# Arsa (Arylsulfatase A) in Mesocricetus auratus

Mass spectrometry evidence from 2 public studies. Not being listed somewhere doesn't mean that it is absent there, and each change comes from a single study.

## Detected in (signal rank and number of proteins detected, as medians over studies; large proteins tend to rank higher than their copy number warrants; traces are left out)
  inferior colliculus; #2900 of 5000 (1 study)
  BHK-21 cells; #3700 of 7000 (1 study)

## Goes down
  4 °C cold exposure vs 37 °C — hamster BHK-21 fibroblast cells — 1.9-fold (n=4)